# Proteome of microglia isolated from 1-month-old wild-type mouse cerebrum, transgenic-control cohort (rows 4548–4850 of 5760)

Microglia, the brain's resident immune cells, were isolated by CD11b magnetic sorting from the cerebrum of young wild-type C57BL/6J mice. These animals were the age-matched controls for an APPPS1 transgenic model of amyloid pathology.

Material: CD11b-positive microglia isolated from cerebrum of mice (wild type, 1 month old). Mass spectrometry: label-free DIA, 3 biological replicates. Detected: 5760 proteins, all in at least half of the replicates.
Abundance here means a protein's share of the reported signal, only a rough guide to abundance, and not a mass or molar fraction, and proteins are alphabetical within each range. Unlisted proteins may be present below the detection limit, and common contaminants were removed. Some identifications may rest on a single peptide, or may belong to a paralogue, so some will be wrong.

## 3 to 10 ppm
Abcc1 (Multidrug resistance-associated protein 1); Abitram (Protein Abitram); Acaca (Acetyl-CoA carboxylase 1); Aftph (Aftiphilin); Agpat2 (1-acyl-sn-glycerol-3-phosphate acyltransferase beta); Aldh1b1 (Aldehyde dehydrogenase X, mitochondrial); Alg1 (Chitobiosyldiphosphodolichol beta-mannosyltransferase); Amacr (Alpha-methylacyl-CoA racemase); Anapc1 (Anaphase-promoting complex subunit 1); Anapc5 (Anaphase-promoting complex subunit 5); Ank2 (Ankyrin-2); Ankmy2 (Ankyrin repeat and MYND domain-containing protein 2); Ap5z1 (AP-5 complex subunit zeta-1); Arhgef10l (Rho guanine nucleotide exchange factor 10-like protein); Arhgef40 (Rho guanine nucleotide exchange factor 40); Asah2 (Neutral ceramidase); Ascc2 (Activating signal cointegrator 1 complex subunit 2); Ass1 (Argininosuccinate synthase); Bcat1 (Branched-chain-amino-acid aminotransferase, cytosolic); Bnip3l (BCL2/adenovirus E1B 19 kDa protein-interacting protein 3-like); Braf (Serine/threonine-protein kinase B-raf); Calb2 (Calretinin); Camkk2 (Calcium/calmodulin-dependent protein kinase kinase 2); Cap2 (Adenylyl cyclase-associated protein 2); Capn7 (Calpain-7).
Cbln4 (Cerebellin-4); Cc2d1a (Coiled-coil and C2 domain-containing protein 1A); Ccdc127 (Coiled-coil domain-containing protein 127); Cd151 (CD151 antigen); Cd200 (OX-2 membrane glycoprotein); Cd63 (CD63 antigen); Cd86 (T-lymphocyte activation antigen CD86); Cdk19 (Cyclin-dependent kinase 19); Cetn3 (Centrin-3); Chchd5 (Coiled-coil-helix-coiled-coil-helix domain-containing protein 5); Chchd6 (MICOS complex subunit Mic25); Chn1 (N-chimaerin); Chst7 (Carbohydrate sulfotransferase 7); Chuk (Inhibitor of nuclear factor kappa-B kinase subunit alpha); Churc1 (Protein Churchill); Cluh (Clustered mitochondria protein homolog); Cntnap1 (Contactin-associated protein 1); Cog2 (Conserved oligomeric Golgi complex subunit 2); Cog6 (Conserved oligomeric Golgi complex subunit 6); Cog8 (Conserved oligomeric Golgi complex subunit 8); Coq10b (Coenzyme Q-binding protein COQ10 homolog B, mitochondrial); Cox20 (Cytochrome c oxidase assembly protein COX20, mitochondrial); Cttn (Src substrate cortactin); Cuedc2 (CUE domain-containing protein 2); Cyb561d2 (Transmembrane reductase CYB561D2).
Cyb5r4 (Cytochrome b5 reductase 4); Cyba (Cytochrome b-245 light chain); Daam1 (Disheveled-associated activator of morphogenesis 1); Dap3 (Small ribosomal subunit protein mS29); Dcun1d2 (DCN1-like protein 2); Ddx18 (ATP-dependent RNA helicase DDX18); Ddx59 (Probable ATP-dependent RNA helicase DDX59); Dennd1a (DENN domain-containing protein 1A); Dennd1c (DENN domain-containing protein 1C); Dennd5a (DENN domain-containing protein 5A); Dgat1 (Diacylglycerol O-acyltransferase 1); Dhrsx (Polyprenol dehydrogenase); Dhx36 (ATP-dependent DNA/RNA helicase DHX36); Dkc1 (H/ACA ribonucleoprotein complex subunit DKC1); Dnaja4 (DnaJ homolog subfamily A member 4); Dnajc10 (DnaJ homolog subfamily C member 10); Dnajc16 (DnaJ homolog subfamily C member 16); Dtnbp1 (Dysbindin); Dtx3l (E3 ubiquitin-protein ligase DTX3L); Dus2 (tRNA-dihydrouridine(20) synthase [NAD(P)+]-like); Dxo (Decapping and exoribonuclease protein); Ecsit (Evolutionarily conserved signaling intermediate in Toll pathway, mitochondrial); Evi5 (Ecotropic viral integration site 5 protein); Fam20b (Glycosaminoglycan xylosylkinase); Fam76a (Protein FAM76A).
Fbxl15 (F-box/LRR-repeat protein 15); Fbxo3 (F-box only protein 3); Fbxw11 (F-box/WD repeat-containing protein 11); Fhip2a (FHF complex subunit HOOK interacting protein 2A); Flot1 (Flotillin-1); Fnbp1l (Formin-binding protein 1-like); Fntb (Protein farnesyltransferase subunit beta); Gabrb1/Gabrb2 (Gamma-aminobutyric acid receptor subunit beta-1); Gale (UDP-glucose 4-epimerase); Galnt7 (N-acetylgalactosaminyltransferase 7); Gatad2b (Transcriptional repressor p66-beta); Gba2 (Non-lysosomal glucosylceramidase); Gbp5 (Guanylate-binding protein 5); Gdap1l1 (Ganglioside-induced differentiation-associated protein 1-like 1); Gimap1 (GTPase IMAP family member 1); Glmn (Glomulin); Gng3 (Guanine nucleotide-binding protein G(I)/G(S)/G(O) subunit gamma-3); Golga3 (Golgin subfamily A member 3); Gpam (Glycerol-3-phosphate acyltransferase 1, mitochondrial); Gpat4 (Glycerol-3-phosphate acyltransferase 4); Gramd4 (GRAM domain-containing protein 4); Gria3 (Glutamate receptor 3); H2-Ab1 (H-2 class II histocompatibility antigen, A beta chain); Hapln1 (Hyaluronan and proteoglycan link protein 1); Hepacam (Hepatic and glial cell adhesion molecule).
Hkdc1 (Hexokinase HKDC1); Hmgcs1 (Hydroxymethylglutaryl-CoA synthase, cytoplasmic); Hmgn2 (Non-histone chromosomal protein HMG-17); Hps5 (BLOC-2 complex member HPS5); Hs2st1 (Heparan sulfate 2-O-sulfotransferase 1); Hsd11b1 (11-beta-hydroxysteroid dehydrogenase 1); Htatip2 (Protein HTATIP2); Icmt (Protein-S-isoprenylcysteine O-methyltransferase); Ifrd1 (Interferon-related developmental regulator 1); Ift22 (Intraflagellar transport protein 22 homolog); Igsf6 (Immunoglobulin superfamily member 6); Impact (Protein IMPACT); IntS13 (Integrator complex subunit 13); Ints14 (Integrator complex subunit 14); Ints2 (Integrator complex subunit 2); Ints9 (Integrator complex subunit 9); Iqgap2 (Ras GTPase-activating-like protein IQGAP2); Irag2 (Inositol 1,4,5-triphosphate receptor associated 2); Isy1 (Pre-mRNA-splicing factor ISY1 homolog); Itprid2 (Protein ITPRID2); Kcna2 (Potassium voltage-gated channel subfamily A member 2); Kdelr1 (ER lumen protein-retaining receptor 1); Kdm3b (Lysine-specific demethylase 3B); Klhdc4 (Kelch domain-containing protein 4); Krt19 (Keratin, type I cytoskeletal 19).
Larp7 (La-related protein 7); Leprot (Leptin receptor gene-related protein); Lgals8 (Galectin-8); Lima1 (LIM domain and actin-binding protein 1); Llgl1 (Lethal(2) giant larvae protein homolog 1); Map2k5 (Dual specificity mitogen-activated protein kinase kinase 5); Map3k3 (Mitogen-activated protein kinase kinase kinase 3); Map4k2 (Mitogen-activated protein kinase kinase kinase kinase 2); Mau2 (MAU2 chromatid cohesion factor homolog); Max (Protein max); Mbd2 (Methyl-CpG-binding domain protein 2); Mcfd2 (Multiple coagulation factor deficiency protein 2 homolog); Me1 (NADP-dependent malic enzyme); Me3 (NADP-dependent malic enzyme, mitochondrial); Med24 (Mediator of RNA polymerase II transcription subunit 24); Mgmt (Methylated-DNA--protein-cysteine methyltransferase); Mib1 (E3 ubiquitin-protein ligase MIB1); Micos10 (MICOS complex subunit Mic10); Milr1 (Allergin-1); Mipep (Mitochondrial intermediate peptidase); Mlx (Max-like protein X); Mpv17 (Mitochondrial inner membrane protein Mpv17); Mrpl1 (Large ribosomal subunit protein uL1m); Mrpl13 (Large ribosomal subunit protein uL13m); Mrpl19 (Large ribosomal subunit protein bL19m).
Mrpl2 (Large ribosomal subunit protein uL2m); Mrpl21 (Large ribosomal subunit protein bL21m); Mrpl37 (Large ribosomal subunit protein mL37); Mrpl58 (Large ribosomal subunit protein mL62); Mrps11 (Small ribosomal subunit protein uS11m); Mrps15 (Small ribosomal subunit protein uS15m); Mrps26 (Small ribosomal subunit protein mS26); Mrps27 (Small ribosomal subunit protein mS27); Mrps28 (Small ribosomal subunit protein bS1m); Mrps7 (Small ribosomal subunit protein uS7m); Msto1 (Protein misato homolog 1); mt-Nd2 (NADH-ubiquinone oxidoreductase chain 2); Mta1 (Metastasis-associated protein MTA1); Mtif3 (Translation initiation factor IF-3, mitochondrial); Mtpap (Poly(A) RNA polymerase, mitochondrial); Mvd (Diphosphomevalonate decarboxylase); Mycbp2 (E3 ubiquitin-protein ligase MYCBP2); Mzt1 (Mitotic-spindle organizing protein 1); Naa16 (N-alpha-acetyltransferase 16, NatA auxiliary subunit); Naa20 (N-alpha-acetyltransferase 20); Nadk (NAD kinase); Nanp (N-acylneuraminate-9-phosphatase); Natd1 (Protein NATD1); Nav3 (Neuron navigator 3); Nbea (Neurobeachin).
Nbeal2 (Neurobeachin-like protein 2); Ncbp3 (Nuclear cap-binding protein subunit 3); Ncor2 (Nuclear receptor corepressor 2); Ndc1 (Nucleoporin NDC1); Nell2 (Protein kinase C-binding protein NELL2); Nemp1 (Nuclear envelope integral membrane protein 1); Nhp2 (H/ACA ribonucleoprotein complex subunit 2); Noc2l (Nucleolar complex protein 2 homolog); Nop2 (28S rRNA (cytosine-C(5))-methyltransferase); Nsun6 (tRNA (cytosine(72)-C(5))-methyltransferase NSUN6); Nt5c3a (Cytosolic 5'-nucleotidase 3A); Nucks1 (Nuclear ubiquitous casein and cyclin-dependent kinase substrate 1); Nufip2 (FMR1-interacting protein NUFIP2); Ocrl (Inositol polyphosphate 5-phosphatase OCRL); P10404 (MLV-related proviral Env polyprotein); P33monox (Putative monooxygenase p33MONOX); Parl (Presenilin-associated rhomboid-like protein, mitochondrial); Pelo (Protein pelota homolog); Pfkp (ATP-dependent 6-phosphofructokinase, platelet type); Pgpep1 (Pyroglutamyl-peptidase 1); Phf11 (PHD finger protein 11); Pik3c2a (Phosphatidylinositol 4-phosphate 3-kinase C2 domain-containing subunit alpha); Pir (Pirin); Plp2 (Proteolipid protein 2); Plpp3 (Phospholipid phosphatase 3).
Plpp6 (Polyisoprenoid diphosphate/phosphate phosphohydrolase PLPP6); Plxna4 (Plexin-A4); Pm20d2 (Xaa-Arg dipeptidase); Pml (Protein PML); Pold1 (DNA polymerase delta catalytic subunit); Pold2 (DNA polymerase delta subunit 2); Polr2i (DNA-directed RNA polymerase II subunit RPB9); Ppfibp2 (Liprin-beta-2); Prag1 (Inactive tyrosine-protein kinase PRAG1); Psmg3 (Proteasome assembly chaperone 3); Ptp4a1 (Protein tyrosine phosphatase type IVA 1); Ptp4a3 (Protein tyrosine phosphatase type IVA 3); Ptpn2 (Tyrosine-protein phosphatase non-receptor type 2); Pum1 (Pumilio homolog 1); Pwp1 (Periodic tryptophan protein 1 homolog); Q91WE4 (UPF0729 protein C18orf32 homolog); Q9D7E4 (UPF0449 protein C19orf25 homolog); Rab34 (Ras-related protein Rab-34); Ralgapa1 (Ral GTPase-activating protein subunit alpha-1); Ralgapb (Ral GTPase-activating protein subunit beta); Rbm7 (RNA-binding protein 7); Rbpj (Recombining binding protein suppressor of hairless); Rcor1 (REST corepressor 1); Recql (ATP-dependent DNA helicase Q1); Relch (RAB11-binding protein RELCH).
Rgl3 (Ral guanine nucleotide dissociation stimulator-like 3); Rgs3 (Regulator of G-protein signaling 3); Rhoh (Rho-related GTP-binding protein RhoH); Riox2 (Ribosomal oxygenase 2); Rnaseh2a (Ribonuclease H2 subunit A); Rnaseh2b (Ribonuclease H2 subunit B); Rnaseh2c (Ribonuclease H2 subunit C); Rnf5 (E3 ubiquitin-protein ligase RNF5); Rngtt (mRNA-capping enzyme); Rpl7l1 (Large ribosomal subunit protein uL30-like 1); Rusf1 (RUS family member 1); Scfd2 (Sec1 family domain-containing protein 2); Scn2b (Sodium channel regulatory subunit beta-2); Scrn1 (Secernin-1); Selenoi (Ethanolaminephosphotransferase 1); Septin3 (Neuronal-specific septin-3); Septin4 (Septin-4); Serhl (Serine hydrolase-like protein); Sfr1 (Swi5-dependent recombination DNA repair protein 1 homolog); Sgf29 (SAGA-associated factor 29); Sirt5 (NAD-dependent protein deacylase sirtuin-5, mitochondrial); Slc25a24 (Mitochondrial adenyl nucleotide antiporter SLC25A24); Slc25a35 (Solute carrier family 25 member 35); Slc25a40 (Mitochondrial glutathione transporter SLC25A40); Slc25a46 (Mitochondrial outer membrane protein SLC25A46).
Slc2a3 (Solute carrier family 2, facilitated glucose transporter member 3); Slc2a8 (Solute carrier family 2, facilitated glucose transporter member 8); Slc38a3 (Sodium-coupled neutral amino acid transporter 3); Slc41a3 (Solute carrier family 41 member 3); Slc6a6 (Sodium- and chloride-dependent taurine transporter); Slc9a7 (Sodium/hydrogen exchanger 7); Smpdl3b (Acid sphingomyelinase-like phosphodiesterase 3b); Smyd3 (Histone-lysine N-methyltransferase SMYD3); Sorbs2 (Sorbin and SH3 domain-containing protein 2); Sp100 (Nuclear autoantigen Sp-100); Sppl2a (Signal peptide peptidase-like 2A); Sra1 (Steroid receptor RNA activator 1); Stat2 (Signal transducer and activator of transcription 2); Stat5a (Signal transducer and activator of transcription 5A); Stk25 (Serine/threonine-protein kinase 25); Stn1 (CST complex subunit STN1); Supv3l1 (ATP-dependent RNA helicase SUPV3L1, mitochondrial); Svip (Small VCP/p97-interacting protein); Syf2 (Pre-mRNA-splicing factor SYF2); Syngap1 (Ras/Rap GTPase-activating protein SynGAP); Tfcp2 (Alpha-globin transcription factor CP2); Tgoln1/Tgoln2 (Trans-Golgi network integral membrane protein 1); Tgs1 (Trimethylguanosine synthase); Tigar (Fructose-2,6-bisphosphatase TIGAR); Timm10b (Mitochondrial import inner membrane translocase subunit Tim10 B).
Tmem163 (Transmembrane protein 163); Tmem168 (Transmembrane protein 168); Tmem209 (Transmembrane protein 209); Tmem259 (Membralin); Tmlhe (Trimethyllysine dioxygenase, mitochondrial); Tmub2 (Transmembrane and ubiquitin-like domain-containing protein 2); Tomm6 (Mitochondrial import receptor subunit TOM6 homolog); Tp53rkb (EKC/KEOPS complex subunit Tp53rkb); Triap1 (TP53-regulated inhibitor of apoptosis 1); Trim30a (Tripartite motif-containing protein 30A); Trio (Triple functional domain protein); Tsc1 (Hamartin); Ube3b (Ubiquitin-protein ligase E3B); Ube3c (Ubiquitin-protein ligase E3C); Ubl7 (Ubiquitin-like protein 7); Uprt (Uracil phosphoribosyltransferase homolog); Usp48 (Ubiquitin carboxyl-terminal hydrolase 48); Vars2 (Valine--tRNA ligase, mitochondrial); Wdr12 (Ribosome biogenesis protein WDR12); Wdr6 (tRNA (34-2'-O)-methyltransferase regulator WDR6); Yipf6 (Protein YIPF6); Ypel5 (Protein yippee-like 5); Zc3h14 (Zinc finger CCCH domain-containing protein 14); Zfand2b (AN1-type zinc finger protein 2B); Zmym3 (Zinc finger MYM-type protein 3).
Znf330 (Zinc finger protein 330); Znf830 (Zinc finger protein 830); Znfx1 (NFX1-type zinc finger-containing protein 1).